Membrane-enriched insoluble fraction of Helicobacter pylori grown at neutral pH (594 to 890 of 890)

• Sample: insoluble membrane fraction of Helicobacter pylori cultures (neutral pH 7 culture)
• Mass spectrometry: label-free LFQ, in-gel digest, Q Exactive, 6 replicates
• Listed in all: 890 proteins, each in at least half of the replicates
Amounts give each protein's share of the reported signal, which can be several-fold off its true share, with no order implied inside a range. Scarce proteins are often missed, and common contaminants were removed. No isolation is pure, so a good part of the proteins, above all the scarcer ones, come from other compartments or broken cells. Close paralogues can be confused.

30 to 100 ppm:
id	description
HP0006	pantoate-beta-alanine ligase (panC) [6.3.2.1] {Helicobacter pylori 26695}
HP0036	hypothetical protein {Helicobacter pylori 26695}
HP0049	hypothetical protein {Helicobacter pylori 26695}
HP0089	pfs protein (pfs) {Helicobacter pylori 26695}
HP0092	type II restriction enzyme M protein (hsdM) {Helicobacter pylori 26695}
HP0105	conserved hypothetical protein {Helicobacter pylori 26695}
HP0114	hypothetical protein {Helicobacter pylori 26695}
HP0133	serine transporter (sdaC) {Helicobacter pylori 26695}
HP0150	hypothetical protein {Helicobacter pylori 26695}
HP0152	hypothetical protein {Helicobacter pylori 26695}
HP0164	signal-transducing protein, histidine kinase {Helicobacter pylori 26695}
HP0165	hypothetical protein {Helicobacter pylori 26695}
HP0171	peptide chain release factor RF-2 (prfB) {Helicobacter pylori 26695}
HP0172	molybdopterin biosynthesis protein (moeA) {Helicobacter pylori 26695}
HP0178	spore coat polysaccharide biosynthesis protein E {Helicobacter pylori 26695}
HP0190	conserved hypothetical secreted protein {Helicobacter pylori 26695}
HP0200	ribosomal protein L32 (rpmF) {Helicobacter pylori 26695}
HP0217	hypothetical protein {Helicobacter pylori 26695}
HP0222	hypothetical protein {Helicobacter pylori 26695}
HP0237	porphobilinogen deaminase (hemC) [4.3.1.8] {Helicobacter pylori 26695}
HP0239	glutamyl-tRNA reductase (hemA) {Helicobacter pylori 26695}
HP0268	hypothetical protein {Helicobacter pylori 26695}
HP0282	hypothetical protein {Helicobacter pylori 26695}
HP0286	cell division protein (ftsH) {Helicobacter pylori 26695}
HP0288	hypothetical protein {Helicobacter pylori 26695}
HP0297	ribosomal protein L27 (rpmA) {Helicobacter pylori 26695}
HP0352	flagellar motor switch protein (fliG) {Helicobacter pylori 26695}
HP0357	short chain alcohol dehydrogenase {Helicobacter pylori 26695}
HP0372	deoxycytidine triphosphate deaminase (dcd) {Helicobacter pylori 26695}
HP0384	hypothetical protein {Helicobacter pylori 26695}
HP0401	3-phosphoshikimate 1-carboxyvinyltransferase (aroA) {Helicobacter pylori 26695}
HP0472	outer membrane protein (omp11) {Helicobacter pylori 26695}
HP0473	molybdenum ABC transporter, periplasmic molybdate-binding protein (modA) {Helicobacter pylori 26695}
HP0490	putative potassium channel protein, putative {Helicobacter pylori 26695}
HP0529	cag pathogenicity island protein (cag9) {Helicobacter pylori 26695}
HP0538	cag pathogenicity island protein (cag17) {Helicobacter pylori 26695}
HP0545	cag pathogenicity island protein (cag24) {Helicobacter pylori 26695}
HP0566	diaminopimelate epimerase (dapF) {Helicobacter pylori 26695}
HP0583	hypothetical protein {Helicobacter pylori 26695}
HP0610	toxin-like outer membrane protein {Helicobacter pylori 26695}
HP0620	inorganic pyrophosphatase (ppa) {Helicobacter pylori 26695}
HP0625	protein E (gcpE) {Helicobacter pylori 26695}
HP0637	lipoprotein, putative {Helicobacter pylori 26695}
HP0639	conserved hypothetical protein {Helicobacter pylori 26695}
HP0648	UDP-N-acetylglucosamine enolpyruvyl transferase (murZ) {Helicobacter pylori 26695}
HP0656	conserved hypothetical protein {Helicobacter pylori 26695}
HP0660	hypothetical protein {Helicobacter pylori 26695}
HP0662	ribonuclease III (rnc) {Helicobacter pylori 26695}
HP0679	lipopolysaccharide biosynthesis protein (wbpB) {Helicobacter pylori 26695}
HP0681	hypothetical protein {Helicobacter pylori 26695}
HP0688	hypothetical protein {Helicobacter pylori 26695}
HP0694	hypothetical protein {Helicobacter pylori 26695}
HP0699	hypothetical protein {Helicobacter pylori 26695}
HP0720	hypothetical protein {Helicobacter pylori 26695}
HP0778	hypothetical protein {Helicobacter pylori 26695}
HP0781	hypothetical protein {Helicobacter pylori 26695}
HP0785	conserved hypothetical secreted protein {Helicobacter pylori 26695}
HP0787	conserved hypothetical integral membrane protein {Helicobacter pylori 26695}
HP0792	sigma-54 interacting protein {Helicobacter pylori 26695}
HP0793	peptide deformylase (def) [3.5.1.88] {Helicobacter pylori 26695}
HP0794	ATP-dependent Clp protease, proteolytic subunit ClpP (clpP) [3.4.21.92] {Helicobacter pylori 26695}
HP0799	molybdopterin biosynthesis protein (mog) {Helicobacter pylori 26695}
HP0814	thiamin biosynthesis protein (thiF) {Helicobacter pylori 26695}
HP0818	osmoprotection protein (proWX) {Helicobacter pylori 26695}
HP0826	lipooligosaccharide 5G8 epitope biosynthesis-associated protein (lex2B) {Helicobacter pylori 26695}
HP0840	flaA1 protein {Helicobacter pylori 26695}
HP0852	hypothetical protein {Helicobacter pylori 26695}
HP0864	hypothetical protein {Helicobacter pylori 26695}
HP0865	deoxyuridine 5-triphosphate nucleotidohydrolase (dut) {Helicobacter pylori 26695}
HP0866	transcription elongation factor GreA (greA) {Helicobacter pylori 26695}
HP0892	conserved hypothetical protein {Helicobacter pylori 26695}
HP0902	hypothetical protein {Helicobacter pylori 26695}
HP0928	GTP cyclohydrolase I (folE) [3.5.4.16] {Helicobacter pylori 26695}
HP0929	geranyltranstransferase (ispA) {Helicobacter pylori 26695}
HP0932	hypothetical protein {Helicobacter pylori 26695}
HP0942	D-alanine glycine permease (dagA) {Helicobacter pylori 26695}
HP0957	3-deoxy-d-manno-octulosonic-acid transferase (kdtA) {Helicobacter pylori 26695}
HP0969	cation efflux system protein (czcA) {Helicobacter pylori 26695}
HP1017	amino acid permease (rocE) {Helicobacter pylori 26695}
HP1020	conserved hypothetical protein {Helicobacter pylori 26695}
HP1029	hypothetical protein {Helicobacter pylori 26695}
HP1036	7, 8-dihydro-6-hydroxymethylpterin-pyrophosphokinase (folK) {Helicobacter pylori 26695}
HP1042	hypothetical protein {Helicobacter pylori 26695}
HP1044	conserved hypothetical integral membrane protein {Helicobacter pylori 26695}
HP1046	conserved hypothetical protein {Helicobacter pylori 26695}
HP1057	hypothetical protein {Helicobacter pylori 26695}
HP1112	adenylosuccinate lyase (purB) {Helicobacter pylori 26695}
HP1117	conserved hypothetical secreted protein {Helicobacter pylori 26695}
HP1127	hypothetical protein {Helicobacter pylori 26695}
HP1138	plasmid replication-partition related protein {Helicobacter pylori 26695}
HP1143	hypothetical protein {Helicobacter pylori 26695}
HP1155	transferase, peptidoglycan synthesis (murG) {Helicobacter pylori 26695}
HP1178	purine-nucleoside phosphorylase (deoD) [2.4.2.1] {Helicobacter pylori 26695}
HP1179	phosphopentomutase (deoB) {Helicobacter pylori 26695}
HP1187	hypothetical protein {Helicobacter pylori 26695}
HP1191	ADP-heptose-lps heptosyltransferase II (rfaF) {Helicobacter pylori 26695}
HP1210	serine acetyltransferase (cysE) {Helicobacter pylori 26695}
HP1248	virulence associated protein homolog (vacB) {Helicobacter pylori 26695}
HP1249	shikimate 5-dehydrogenase (aroE) {Helicobacter pylori 26695}
HP1251	oligopeptide ABC transporter, permease protein (oppB) {Helicobacter pylori 26695}
HP1257	orotate phosphoribosyltransferase (pyrE) {Helicobacter pylori 26695}
HP1260	NADH-ubiquinone oxidoreductase, NQO7 subunit (NQO7) {Helicobacter pylori 26695}
HP1273	NADH-ubiquinone oxidoreductase, NQO14 subunit (NQO14) {Helicobacter pylori 26695}
HP1278	tryptophan synthase, beta subunit (trpB) [4.2.1.20] {Helicobacter pylori 26695}
HP1287	transcriptional regulator (tenA) {Helicobacter pylori 26695}
HP1292	ribosomal protein L17 (rplQ) {Helicobacter pylori 26695}
HP1335	conserved hypothetical protein {Helicobacter pylori 26695}
HP1340	biopolymer transport protein (exbD) {Helicobacter pylori 26695}
HP1348	1-acyl-glycerol-3-phosphate acyltransferase (plsC) {Helicobacter pylori 26695}
HP1356	quinolinate synthetase A (nadA) {Helicobacter pylori 26695}
HP1363	conserved hypothetical integral membrane protein {Helicobacter pylori 26695}
HP1366	type IIS restriction enzyme R protein (MBOIIR) {Helicobacter pylori 26695}
HP1411	hypothetical protein {Helicobacter pylori 26695}
HP1416	lipopolysaccharide 1,2-glucosyltransferase (rfaJ) {Helicobacter pylori 26695}
HP1421	conjugative transfer regulon protein (trbB) {Helicobacter pylori 26695}
HP1434	formyltetrahydrofolate hydrolase (purU) {Helicobacter pylori 26695}
HP1458	thioredoxin {Helicobacter pylori 26695}
HP1460	DNA polymerase III alpha-subunit (dnaE) {Helicobacter pylori 26695}
HP1465	ABC transporter, ATP-binding protein (HI1087) {Helicobacter pylori 26695}
HP1476	phenylacrylic acid decarboxylase {Helicobacter pylori 26695}
HP1483	gerC2 protein (gerC2) {Helicobacter pylori 26695}
HP1490	conserved hypothetical protein {Helicobacter pylori 26695}
HP1502	hypothetical protein {Helicobacter pylori 26695}
HP1508	ferrodoxin-like protein {Helicobacter pylori 26695}
HP1517	type IIS restriction enzyme R and M protein (ECO57IR) {Helicobacter pylori 26695}
HP1529	chromosomal replication initiator protein (dnaA) {Helicobacter pylori 26695}
HP1533	thymidylate synthase, flavin-dependent (thyX) [2.1.1.148] {Helicobacter pylori 26695}
HP1541	transcription-repair coupling factor (trcF) {Helicobacter pylori 26695}

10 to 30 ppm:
id	name
HP0005	orotidine 5-phosphate decarboxylase (pyrF) {Helicobacter pylori 26695}
HP0013	hypothetical protein {Helicobacter pylori 26695}
HP0017	virB4 homolog (virB4) {Helicobacter pylori 26695}
HP0021	hypothetical protein {Helicobacter pylori 26695}
HP0030	hypothetical protein {Helicobacter pylori 26695}
HP0047	hydrogenase expression-formation protein (hypE) {Helicobacter pylori 26695}
HP0048	transcriptional regulator (hypF) {Helicobacter pylori 26695}
HP0063	hypothetical protein {Helicobacter pylori 26695}
HP0077	peptide chain release factor RF-1 (prfA) {Helicobacter pylori 26695}
HP0080	hypothetical protein {Helicobacter pylori 26695}
HP0100	conserved hypothetical protein {Helicobacter pylori 26695}
HP0125	ribosomal protein L35 (rpmI) {Helicobacter pylori 26695}
HP0149	hypothetical protein {Helicobacter pylori 26695}
HP0159	lipopolysaccharide 1,2-glucosyltransferase (rfaJ) {Helicobacter pylori 26695}
HP0162	conserved hypothetical protein {Helicobacter pylori 26695}
HP0180	apolipoprotein N-acyltransferase (cute) {Helicobacter pylori 26695}
HP0203	hypothetical protein {Helicobacter pylori 26695}
HP0215	CDP-diglyceride synthetase (cdsA) {Helicobacter pylori 26695}
HP0216	conserved hypothetical protein {Helicobacter pylori 26695}
HP0223	ATP-dependent protease (sms) {Helicobacter pylori 26695}
HP0228	conserved hypothetical integral membrane protein {Helicobacter pylori 26695}
HP0232	secreted protein involved in flagellar motility {Helicobacter pylori 26695}
HP0234	conserved hypothetical integral membrane protein {Helicobacter pylori 26695}
HP0244	signal-transducing protein, histidine kinase (atoS) {Helicobacter pylori 26695}
HP0251	oligopeptide ABC transporter, permease protein (oppC) {Helicobacter pylori 26695}
HP0258	conserved hypothetical integral membrane protein {Helicobacter pylori 26695}
HP0270	hypothetical protein {Helicobacter pylori 26695}
HP0290	diaminopimelate decarboxylase (dap decarboxylase) (lysA) {Helicobacter pylori 26695}
HP0321	5-guanylate kinase (gmk) {Helicobacter pylori 26695}
HP0333	DNA processing chain A (dprA) {Helicobacter pylori 26695}
HP0338	hypothetical protein {Helicobacter pylori 26695}
HP0373	conserved hypothetical protein {Helicobacter pylori 26695}
HP0469	conserved hypothetical protein {Helicobacter pylori 26695}
HP0471	glutathione-regulated potassium-efflux system protein (kefB) {Helicobacter pylori 26695}
HP0487	hypothetical protein {Helicobacter pylori 26695}
HP0494	UDP-N-acetylmuramoylalanine-D-glutamate ligase (murD) {Helicobacter pylori 26695}
HP0496	conserved hypothetical protein {Helicobacter pylori 26695}
HP0519	conserved hypothetical protein {Helicobacter pylori 26695}
HP0549	glutamate racemase (glr) [5.1.1.3] {Helicobacter pylori 26695}
HP0552	conserved hypothetical protein {Helicobacter pylori 26695}
HP0553	conserved hypothetical protein {Helicobacter pylori 26695}
HP0555	hypothetical protein {Helicobacter pylori 26695}
HP0563	hypothetical protein {Helicobacter pylori 26695}
HP0581	dihydroorotase (pyrC) {Helicobacter pylori 26695}
HP0588	ferrodoxin-like protein {Helicobacter pylori 26695}
HP0592	type III restriction enzyme R protein (res) {Helicobacter pylori 26695}
HP0609	hypothetical protein {Helicobacter pylori 26695}
HP0623	UDP-N-acetylmuramate-alanine ligase (murC) {Helicobacter pylori 26695}
HP0635	hydrogenase accessory protein HydE (hydE) {Helicobacter pylori 26695}
HP0683	UDP-N-acetylglucosamine pyrophosphorylase (glmU) {Helicobacter pylori 26695}
HP0689	hypothetical protein {Helicobacter pylori 26695}
HP0703	response regulator {Helicobacter pylori 26695}
HP0707	conserved hypothetical protein {Helicobacter pylori 26695}
HP0729	hypothetical protein {Helicobacter pylori 26695}
HP0733	hypothetical protein {Helicobacter pylori 26695}
HP0745	conserved hypothetical protein {Helicobacter pylori 26695}
HP0747	conserved hypothetical protein {Helicobacter pylori 26695}
HP0827	ss-DNA binding protein 12RNP2 precursor {Helicobacter pylori 26695}
HP0839	outer membrane protein P1 (ompP1) {Helicobacter pylori 26695}
HP0841	pantothenate metabolism flavoprotein (dfp) {Helicobacter pylori 26695}
HP0845	hydroxyethylthiazole kinase (thiM) [2.7.1.50] {Helicobacter pylori 26695}
HP0867	lipid A disaccharide synthetase (lpxB) [2.4.1.182] {Helicobacter pylori 26695}
HP0883	Holliday junction DNA helicase (ruvA) {Helicobacter pylori 26695}
HP0890	conserved hypothetical protein {Helicobacter pylori 26695}
HP0893	hypothetical protein {Helicobacter pylori 26695}
HP0898	hydrogenase expression-formation protein (hypD) {Helicobacter pylori 26695}
HP0922	toxin-like outer membrane protein {Helicobacter pylori 26695}
HP0927	heat shock protein (htpX) {Helicobacter pylori 26695}
HP0940	amino acid ABC transporter, periplasmic binding protein (yckK) {Helicobacter pylori 26695}
HP0945.1	tRNA-associated protein (trl) {Helicobacter pylori 26695}
HP0955	prolipoprotein diacylglyceryl transferase (lgt) {Helicobacter pylori 26695}
HP0966	conserved hypothetical protein {Helicobacter pylori 26695}
HP0970	nickel-cobalt-cadmium resistance protein (nccB) {Helicobacter pylori 26695}
HP0976	adenosylmethionine-8-amino-7-oxononanoate aminotransferase (bioA) {Helicobacter pylori 26695}
HP0994	hypothetical protein {Helicobacter pylori 26695}
HP1031	flagellar motor switch protein (fliM) {Helicobacter pylori 26695}
HP1032	alternative transcription initiation factor, sigma-F (fliA) {Helicobacter pylori 26695}
HP1034	ATP-binding protein (ylxH) {Helicobacter pylori 26695}
HP1035	flagellar biosynthesis protein (flhF) {Helicobacter pylori 26695}
HP1041	flagellar biosynthesis protein (flhA) {Helicobacter pylori 26695}
HP1047	ribosome-binding factor A (rbfA) {Helicobacter pylori 26695}
HP1059	Holliday junction DNA helicase (ruvB) {Helicobacter pylori 26695}
HP1062	S-adenosylmethionine:tRNA ribosyltransferase-isomerase (queA) {Helicobacter pylori 26695}
HP1065	hypothetical protein {Helicobacter pylori 26695}
HP1067	chemotaxis protein (cheY) {Helicobacter pylori 26695}
HP1075	conserved hypothetical protein {Helicobacter pylori 26695}
HP1095	IS605 transposase (tnpB) {Helicobacter pylori 26695}
HP1102	6-phosphogluconolactonase (pgl) [3.1.1.31] {Helicobacter pylori 26695}
HP1114	excinuclease ABC subunit B (uvrB) {Helicobacter pylori 26695}
HP1142	hypothetical protein {Helicobacter pylori 26695}
HP1162	conserved hypothetical integral membrane protein {Helicobacter pylori 26695}
HP1171	glutamine ABC transporter, ATP-binding protein (glnQ) {Helicobacter pylori 26695}
HP1181	multidrug-efflux transporter {Helicobacter pylori 26695}
HP1206	multidrug resistance protein (hetA) {Helicobacter pylori 26695}
HP1207	hypothetical protein {Helicobacter pylori 26695}
HP1208	ulcer associated adenine specific DNA methyltransferase {Helicobacter pylori 26695}
HP1221	undecaprenyl diphosphate synthase [2.5.1.31] {Helicobacter pylori 26695}
HP1232	dihydropteroate synthase (folP) {Helicobacter pylori 26695}
HP1255	protein translocation protein, low temperature (secG) {Helicobacter pylori 26695}
HP1256	ribosome releasing factor (frr) {Helicobacter pylori 26695}
HP1261	NADH-ubiquinone oxidoreductase, NQO6 subunit (NQO6) {Helicobacter pylori 26695}
HP1265	hypothetical protein {Helicobacter pylori 26695}
HP1279	anthranilate isomerase (trpC) {Helicobacter pylori 26695}
HP1282	anthranilate synthase component I (trpE) {Helicobacter pylori 26695}
HP1284	conserved hypothetical protein {Helicobacter pylori 26695}
HP1338	nickel responsive regulator NikR (nikR) {Helicobacter pylori 26695}
HP1355	nicotinate-nucleotide pyrophosphorylase (nadC) [2.4.2.19] {Helicobacter pylori 26695}
HP1358	hypothetical protein {Helicobacter pylori 26695}
HP1359	hypothetical protein {Helicobacter pylori 26695}
HP1368	type IIS restriction enzyme M2 protein (mod) {Helicobacter pylori 26695}
HP1377	hypothetical protein {Helicobacter pylori 26695}
HP1380	prephenate dehydrogenase (tyrA) {Helicobacter pylori 26695}
HP1392	fibronectin-fibrinogen-binding protein {Helicobacter pylori 26695}
HP1406	biotin synthetase (bioB) [2.8.1.6] {Helicobacter pylori 26695}
HP1414	conserved hypothetical protein {Helicobacter pylori 26695}
HP1446	biopolymer transport protein (exbD) {Helicobacter pylori 26695}
HP1452	thiophene and furan oxidizer (tdhF) {Helicobacter pylori 26695}
HP1478	DNA helicase II (uvrD) {Helicobacter pylori 26695}
HP1479	hypothetical protein {Helicobacter pylori 26695}
HP1481	hypothetical protein {Helicobacter pylori 26695}
HP1491	phosphate permease {Helicobacter pylori 26695}
HP1497	peptidyl-tRNA hydrolase (pth) [3.1.1.29] {Helicobacter pylori 26695}
HP1505	riboflavin biosynthesis protein RibD (ribD) [3.5.4.26 1.1.1.193] {Helicobacter pylori 26695}
HP1530	purine nucleoside phosphorylase (punB) {Helicobacter pylori 26695}
HP1581	methicillin resistance protein (llm) {Helicobacter pylori 26695}
HP1583	pyridoxal phosphate biosynthetic protein A (pdxA) {Helicobacter pylori 26695}

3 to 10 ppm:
id	protein
HP0107	cysteine synthetase (cysK) {Helicobacter pylori 26695}
HP0179	ABC transporter, ATP-binding protein {Helicobacter pylori 26695}
HP0230	CTP:CMP-3-deoxy-D-manno-octulosonate-cytidylyl-transferase (kdsB) {Helicobacter pylori 26695}
HP0250	oligopeptide ABC transporter, ATP-binding protein (oppD) {Helicobacter pylori 26695}
HP0259	exonuclease VII, large subunit (xseA) [3.1.11.6] {Helicobacter pylori 26695}
HP0260	adenine specific DNA methyltransferase (mod) {Helicobacter pylori 26695}
HP0271	hypothetical protein {Helicobacter pylori 26695}
HP0292	hypothetical protein {Helicobacter pylori 26695}
HP0312	conserved hypothetical ATP-binding protein {Helicobacter pylori 26695}
HP0326	CMP-N-acetylneuraminic acid synthetase (neuA) {Helicobacter pylori 26695}
HP0328	tetraacyldisaccharide 4-kinase (lpxK) [2.7.1.130] {Helicobacter pylori 26695}
HP0329	NH(3)-dependent NAD+ synthetase (nadE) {Helicobacter pylori 26695}
HP0356	hypothetical protein {Helicobacter pylori 26695}
HP0578	hypothetical protein {Helicobacter pylori 26695}
HP0580	hypothetical protein {Helicobacter pylori 26695}
HP0613	ABC transporter, ATP-binding protein {Helicobacter pylori 26695}
HP0622	hypothetical protein {Helicobacter pylori 26695}
HP0651	fucosyltransferase {Helicobacter pylori 26695}
HP0739	2-hydroxy-6-oxohepta-2,4-dienoate hydrolase {Helicobacter pylori 26695}
HP0762	lipoprotein, putative {Helicobacter pylori 26695}
HP0775	penta-phosphate guanosine-3-pyrophosphohydrolase (spoT) {Helicobacter pylori 26695}
HP0798	molybdenum cofactor biosynthesis protein C (moaC) {Helicobacter pylori 26695}
HP0819	osmoprotection protein (proV) {Helicobacter pylori 26695}
HP0838	lipoprotein, putative {Helicobacter pylori 26695}
HP0862	hypothetical protein {Helicobacter pylori 26695}
HP0941	alanine racemase, biosynthetic (alr) [5.1.1.1] {Helicobacter pylori 26695}
HP0944	conserved hypothetical protein {Helicobacter pylori 26695}
HP0961	glycerol-3-phosphate dehydrogenase, NAD(P)+ dependent {Helicobacter pylori 26695}
HP1099	2-keto-3-deoxy-6-phosphogluconate aldolase (eda) [ ] {Helicobacter pylori 26695}
HP1141	methionyl-tRNA formyltransferase (fmt) [2.1.2.9] {Helicobacter pylori 26695}
HP1170	glutamine ABC transporter, permease protein (glnP) {Helicobacter pylori 26695}
HP1235	conserved hypothetical integral membrane protein {Helicobacter pylori 26695}
HP1423	conserved hypothetical protein {Helicobacter pylori 26695}
HP1428	conserved hypothetical protein {Helicobacter pylori 26695}
HP1455	hypothetical protein {Helicobacter pylori 26695}
HP1545	folylpolyglutamate synthase (folC) {Helicobacter pylori 26695}

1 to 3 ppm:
gene_or_accession	protein_name
HP0419	conserved hypothetical protein {Helicobacter pylori 26695}
HP0534	cag pathogenicity island protein (cag13) {Helicobacter pylori 26695}
HP0831	conserved hypothetical ATP binding protein {Helicobacter pylori 26695}
HP1026	conserved hypothetical helicase-like protein {Helicobacter pylori 26695}
HP1068	ribosomal protein L11 methyltransferase (prmA) {Helicobacter pylori 26695}
HP1424	lipoprotein, putative {Helicobacter pylori 26695}

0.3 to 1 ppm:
id	description
HP0844	thiamine biosynthesis protein (thi) {Helicobacter pylori 26695}